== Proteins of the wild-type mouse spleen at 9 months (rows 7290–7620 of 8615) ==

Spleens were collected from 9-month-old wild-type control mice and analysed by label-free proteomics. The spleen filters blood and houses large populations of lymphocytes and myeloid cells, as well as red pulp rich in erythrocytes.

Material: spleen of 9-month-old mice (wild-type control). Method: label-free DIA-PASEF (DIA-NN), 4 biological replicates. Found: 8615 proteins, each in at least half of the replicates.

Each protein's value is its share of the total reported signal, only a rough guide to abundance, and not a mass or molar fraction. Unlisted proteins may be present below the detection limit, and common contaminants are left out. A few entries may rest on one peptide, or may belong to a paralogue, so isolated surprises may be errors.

7290. Eola1 [3.8 ppm]
7291. Hmgn3 [3.8 ppm]
7292. Slc35c1 [3.8 ppm]
7293. Pcsk1n [3.8 ppm]
7294. Star [3.8 ppm]
7295. Nek1 [3.8 ppm]
7296. Ptbp2 [3.8 ppm, found in 3 of 4]
7297. Tmem220 [3.8 ppm, found in 3 of 4]
7298. Ddx60 [3.8 ppm]
7299. Eef1akmt2 [3.8 ppm]
7300. Ap5b1 [3.8 ppm]
7301. Ino80b [3.8 ppm]
7302. Pcmtd2 [3.8 ppm]
7303. Tinf2 [3.7 ppm]
7304. Xpa [3.7 ppm]
7305. Jmy [3.7 ppm]
7306. Muc13 [3.7 ppm]
7307. Tbc1d20 [3.7 ppm]
7308. Syngr1 [3.7 ppm, found in 3 of 4]
7309. Cd200r1 [3.7 ppm]
7310. Dhx57 [3.7 ppm]
7311. Arl6ip6 [3.7 ppm]
7312. Gpn1 [3.7 ppm]
7313. Pnpla2 [3.7 ppm]
7314. Icmt [3.7 ppm]
7315. Gm14151 [3.7 ppm, found in 2 of 4]
7316. Rpp38 [3.7 ppm]
7317. Gnb5 [3.7 ppm]
7318. Fam169b [3.7 ppm, found in 3 of 4]
7319. Fads3 [3.7 ppm]
7320. Stau2 [3.7 ppm]
7321. Rfesd [3.7 ppm]
7322. Arhgap32 [3.7 ppm, found in 3 of 4]
7323. Fam234b [3.7 ppm, found in 3 of 4]
7324. Aff4 [3.7 ppm]
7325. Camk4 [3.7 ppm]
7326. Mms22l [3.7 ppm, found in 3 of 4]
7327. Imp4 [3.7 ppm, found in 3 of 4]
7328. Stfa2 [3.7 ppm]
7329. Fgd6 [3.7 ppm]
7330. Camsap3 [3.7 ppm, found in 2 of 4]
7331. Il3ra [3.7 ppm]
7332. Hide1 [3.7 ppm]
7333. Igkv5-43 [3.7 ppm]
7334. 3110009E18Rik [3.7 ppm]
7335. Timm22 [3.7 ppm]
7336. Epc2 [3.7 ppm]
7337. Wdr62 [3.7 ppm]
7338. Zdhhc17 [3.7 ppm]
7339. Cmtm6 [3.6 ppm]
7340. Arhgap24 [3.6 ppm]
7341. Zfc3h1 [3.6 ppm]
7342. Ano1 [3.6 ppm]
7343. Ighv14-4 [3.6 ppm]
7344. Cyp2c68 [3.6 ppm]
7345. Trim12a [3.6 ppm]
7346. Chchd10 [3.6 ppm]
7347. Mapkap1 [3.6 ppm]
7348. Rnf11 [3.6 ppm]
7349. Cass4 [3.6 ppm]
7350. Gatd3a [3.6 ppm, found in 3 of 4]
7351. Ccl6 [3.6 ppm]
7352. Fcgr3 [3.6 ppm]
7353. Golga1 [3.6 ppm]
7354. Arl6 [3.6 ppm]
7355. Ing1 [3.6 ppm]
7356. Il10rb [3.6 ppm]
7357. Magi3 [3.6 ppm, found in 3 of 4]
7358. Tceal3 [3.6 ppm]
7359. Gpr137b [3.6 ppm]
7360. Pias4 [3.6 ppm]
7361. Med21 [3.6 ppm]
7362. Ppp2r5b [3.6 ppm]
7363. Nsd1 [3.6 ppm]
7364. Zfp62 [3.6 ppm]
7365. Arnt [3.6 ppm]
7366. Tmem192 [3.6 ppm]
7367. Cyp4a31 [3.6 ppm, found in 3 of 4]
7368. Fbxo30 [3.6 ppm]
7369. Bach1 [3.6 ppm]
7370. Dph3 [3.6 ppm]
7371. Ly6e [3.6 ppm]
7372. Uqcc5 [3.6 ppm]
7373. Setd1b [3.6 ppm]
7374. Selenbp2 [3.6 ppm, found in 2 of 4]
7375. Fbxo42 [3.6 ppm]
7376. Znhit2 [3.6 ppm]
7377. Pus3 [3.6 ppm]
7378. Ino80c [3.6 ppm]
7379. Cyp17a1 [3.6 ppm, found in 2 of 4]
7380. Nxt1 [3.6 ppm]
7381. Pxmp4 [3.5 ppm]
7382. Tdp2 [3.5 ppm]
7383. Trak2 [3.5 ppm]
7384. Ube2d1 [3.5 ppm]
7385. Tcaf2 [3.5 ppm]
7386. Pde4dip [3.5 ppm]
7387. Scnm1 [3.5 ppm]
7388. Gtf2h3 [3.5 ppm]
7389. Papolg [3.5 ppm]
7390. Dnajc25 [3.5 ppm]
7391. Ankrd27 [3.5 ppm]
7392. Bcl3 [3.5 ppm]
7393. Htra1 [3.5 ppm]
7394. Wdr24 [3.5 ppm]
7395. Slc9a9 [3.5 ppm]
7396. Krtcap2 [3.5 ppm]
7397. Usp45 [3.5 ppm]
7398. Abcd4 [3.5 ppm]
7399. Prmt6 [3.5 ppm]
7400. Ppip5k1 [3.5 ppm, found in 3 of 4]
7401. Spire1 [3.5 ppm]
7402. Gsdme [3.5 ppm]
7403. Ogfrl1 [3.5 ppm]
7404. Naip7/Naip6 [3.5 ppm, found in 3 of 4]
7405. Thbs2 [3.5 ppm]
7406. Afg2b [3.5 ppm]
7407. Pak4 [3.5 ppm]
7408. Med26 [3.5 ppm]
7409. Vps37c [3.5 ppm]
7410. Ston1 [3.5 ppm]
7411. Pfn3 [3.5 ppm]
7412. Rab6b [3.5 ppm]
7413. Pde8a [3.5 ppm]
7414. Neu3 [3.5 ppm]
7415. C030006K11Rik [3.4 ppm]
7416. Tm7sf2 [3.4 ppm, found in 2 of 4]
7417. Tax1bp3 [3.4 ppm]
7418. Igh-VJ558 [3.4 ppm]
7419. Pals1 [3.4 ppm]
7420. Ufsp1 [3.4 ppm]
7421. Tmem134 [3.4 ppm]
7422. Xxylt1 [3.4 ppm]
7423. Tspan33 [3.4 ppm]
7424. Morc2a [3.4 ppm]
7425. Higd1a [3.4 ppm]
7426. Ccdc167 [3.4 ppm, found in 3 of 4]
7427. Tprn [3.4 ppm]
7428. Clec10a [3.4 ppm]
7429. Fastkd5 [3.4 ppm]
7430. Coa5 [3.4 ppm]
7431. Uxt [3.4 ppm]
7432. C1rl [3.4 ppm, found in 2 of 4]
7433. P3h1 [3.4 ppm]
7434. Setd6 [3.4 ppm]
7435. Elp6 [3.4 ppm]
7436. Dynlt1 [3.4 ppm]
7437. Gins2 [3.4 ppm]
7438. Anapc16 [3.4 ppm]
7439. Ndufaf6 [3.4 ppm]
7440. Dnmbp [3.4 ppm]
7441. Mpp2 [3.4 ppm]
7442. Hps4 [3.4 ppm]
7443. Serpina7 [3.4 ppm]
7444. Tgfbr1 [3.4 ppm]
7445. Vkorc1 [3.4 ppm]
7446. Gm58662 [3.4 ppm]
7447. Gemin8 [3.4 ppm]
7448. Dxo [3.4 ppm]
7449. Fbxl15 [3.4 ppm]
7450. Tymp [3.4 ppm, found in 2 of 4]
7451. Ddb2 [3.4 ppm]
7452. Ap3m2 [3.3 ppm]
7453. Pdzk1ip1 [3.3 ppm]
7454. Pole4 [3.3 ppm]
7455. Spon1 [3.3 ppm]
7456. Chpt1 [3.3 ppm]
7457. Smim14 [3.3 ppm]
7458. Rab17 [3.3 ppm, found in 3 of 4]
7459. Atp9b [3.3 ppm]
7460. Pja2 [3.3 ppm]
7461. Tifab [3.3 ppm]
7462. Apol8 [3.3 ppm]
7463. Pias1 [3.3 ppm]
7464. Slc7a1 [3.3 ppm]
7465. Rchy1 [3.3 ppm]
7466. Tent5c [3.3 ppm]
7467. Abhd17a [3.3 ppm]
7468. Q8WUR0 – Protein C19orf12 homolog [3.3 ppm]
7469. Runx3 [3.3 ppm]
7470. Nudt15 [3.3 ppm]
7471. Polr3d [3.3 ppm]
7472. Slamf7 [3.3 ppm]
7473. Zfand5 [3.3 ppm]
7474. Akt3 [3.3 ppm]
7475. Mppe1 [3.3 ppm]
7476. Polr1f [3.3 ppm]
7477. Lrrc32 [3.3 ppm]
7478. Yif1b [3.3 ppm]
7479. Eif2ak3 [3.3 ppm]
7480. Dnajb9 [3.3 ppm]
7481. Senp8 [3.3 ppm]
7482. Atf7 [3.3 ppm]
7483. Taf1 [3.3 ppm]
7484. Emc6 [3.3 ppm]
7485. Fam210b [3.2 ppm]
7486. Polg2 [3.2 ppm]
7487. Cmss1 [3.2 ppm]
7488. Hyal1 [3.2 ppm]
7489. Rsbn1l [3.2 ppm]
7490. Osbpl5 [3.2 ppm]
7491. Chek1 [3.2 ppm]
7492. Stard4 [3.2 ppm]
7493. Npnt [3.2 ppm]
7494. Golt1b [3.2 ppm]
7495. IGHV [3.2 ppm, found in 3 of 4]
7496. Wipf2 [3.2 ppm]
7497. Ark2n [3.2 ppm]
7498. Arhgef26 [3.2 ppm]
7499. Yipf3 [3.2 ppm]
7500. Tmem120a [3.2 ppm]
7501. Rab28 [3.2 ppm]
7502. Smurf2 [3.2 ppm]
7503. Chtf8 [3.2 ppm, found in 3 of 4]
7504. Mlxip [3.2 ppm]
7505. Snupn [3.2 ppm]
7506. Arsg [3.2 ppm, found in 3 of 4]
7507. Sipa1l2 [3.2 ppm]
7508. Nmes1 [3.2 ppm, found in 3 of 4]
7509. Txlnb [3.2 ppm, found in 2 of 4]
7510. Oasl2 [3.2 ppm]
7511. Cdh3 [3.2 ppm]
7512. Tjp3 [3.2 ppm, found in 2 of 4]
7513. Plxnc1 [3.2 ppm]
7514. Abl2 [3.2 ppm]
7515. Dsn1 [3.2 ppm, found in 3 of 4]
7516. St7 [3.2 ppm]
7517. C1qb [3.2 ppm]
7518. Q61650 – Beta-globin [3.2 ppm, found in 3 of 4]
7519. Cd248 [3.2 ppm]
7520. Ccdc71l [3.2 ppm]
7521. Kansl3 [3.2 ppm]
7522. Gcsam [3.2 ppm]
7523. Slc6a2 [3.1 ppm, found in 3 of 4]
7524. Mdm1 [3.1 ppm]
7525. Naaladl2 [3.1 ppm, found in 2 of 4]
7526. Fbln2 [3.1 ppm, found in 3 of 4]
7527. Aurka [3.1 ppm]
7528. Derl3 [3.1 ppm]
7529. Ilrun [3.1 ppm]
7530. Tle5 [3.1 ppm]
7531. Rsl24d1 [3.1 ppm]
7532. Crtc1 [3.1 ppm]
7533. Mrps18c [3.1 ppm]
7534. Vps37b [3.1 ppm]
7535. Gas7 [3.1 ppm]
7536. Cmip [3.1 ppm]
7537. Prokr1 [3.1 ppm]
7538. DSCC1 [3.1 ppm]
7539. Med4 [3.1 ppm]
7540. Arhgef40 [3.1 ppm]
7541. Nkap [3.1 ppm]
7542. Cep131 [3.1 ppm]
7543. Rrm2b [3.1 ppm]
7544. Tenm3 [3.1 ppm]
7545. Tbc1d32 [3.1 ppm]
7546. 5031439G07Rik [3.1 ppm]
7547. 2310061I04Rik [3.1 ppm]
7548. Ezh2 [3.1 ppm]
7549. Orc5 [3.1 ppm]
7550. Taf11 [3.1 ppm]
7551. Ankrd13b [3.1 ppm]
7552. Nat9 [3.1 ppm]
7553. Irs3 [3.1 ppm]
7554. Ambra1 [3.1 ppm]
7555. Erich1 [3.1 ppm]
7556. Ptpn13 [3.1 ppm]
7557. B3galt6 [3.1 ppm]
7558. Dna2 [3.1 ppm]
7559. Uvssa [3.1 ppm]
7560. Fgd4 [3.1 ppm]
7561. Ppp4r3b [3.1 ppm]
7562. Pex26 [3.1 ppm, found in 2 of 4]
7563. Igsf8 [3.1 ppm, found in 3 of 4]
7564. Bhlha15 [3.1 ppm]
7565. St14 [3.1 ppm]
7566. Adprm [3.1 ppm]
7567. Airim [3 ppm]
7568. Xaf1 [3 ppm]
7569. Snx29 [3 ppm]
7570. Trpc6 [3 ppm]
7571. Zzz3 [3 ppm]
7572. Cnot11 [3 ppm]
7573. Sirt4 [3 ppm, found in 3 of 4]
7574. R3hcc1 [3 ppm]
7575. Stk11 [3 ppm]
7576. Fam43a [3 ppm]
7577. Cuedc1 [3 ppm]
7578. Mrm2 [3 ppm, found in 3 of 4]
7579. F7 [3 ppm]
7580. Tysnd1 [3 ppm]
7581. Kif20b [3 ppm, found in 3 of 4]
7582. Dhps [3 ppm]
7583. Lyve1 [3 ppm, found in 2 of 4]
7584. Igkv3-10 [3 ppm]
7585. Prdm10 [3 ppm]
7586. Rgl1 [3 ppm]
7587. Fv1 [3 ppm, found in 3 of 4]
7588. Scarf2 [3 ppm]
7589. Rapgef4 [3 ppm, found in 2 of 4]
7590. Nsl1 [3 ppm, found in 3 of 4]
7591. Slc66a2 [3 ppm]
7592. Haus2 [3 ppm]
7593. Kif20a [3 ppm]
7594. Trappc6a [3 ppm]
7595. Ptdss2 [3 ppm]
7596. Znf280c [3 ppm]
7597. Tfe3 [3 ppm]
7598. Obsl1 [3 ppm, found in 2 of 4]
7599. Ercc3 [3 ppm]
7600. C1galt1c1 [3 ppm]
7601. Ncapg2 [3 ppm]
7602. Iglc3 [3 ppm]
7603. Hook2 [3 ppm]
7604. Smad3 [3 ppm]
7605. Arap2 [3 ppm]
7606. Cep128 [3 ppm, found in 3 of 4]
7607. Pkia [3 ppm, found in 2 of 4]
7608. Mterf4 [2.9 ppm, found in 3 of 4]
7609. Nat8f1 [2.9 ppm, found in 2 of 4]
7610. Ten1 [2.9 ppm]
7611. Sppl2a [2.9 ppm]
7612. Cdc5lrt1 [2.9 ppm]
7613. Ighv5-12 [2.9 ppm]
7614. Fbxw2 [2.9 ppm]
7615. Pde4d [2.9 ppm]
7616. Klhdc2 [2.9 ppm]
7617. Akirin2 [2.9 ppm]
7618. Cabyr [2.9 ppm, found in 3 of 4]
7619. Tbc1d25 [2.9 ppm]
7620. Q8K1F2 – Anti-VIPase light chain variable region [2.9 ppm]